**FDXR – NADPH:adrenodoxin oxidoreductase, mitochondrial in Felis catus**

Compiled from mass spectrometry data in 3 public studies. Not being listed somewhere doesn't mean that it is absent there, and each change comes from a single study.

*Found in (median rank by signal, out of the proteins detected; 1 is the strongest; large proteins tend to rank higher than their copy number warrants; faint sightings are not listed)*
  oocytes — #680 of 3200 (1 study)
  brain — #860 of 1300 (1 study)
  renal medulla — #1400 of 2400 (1 study)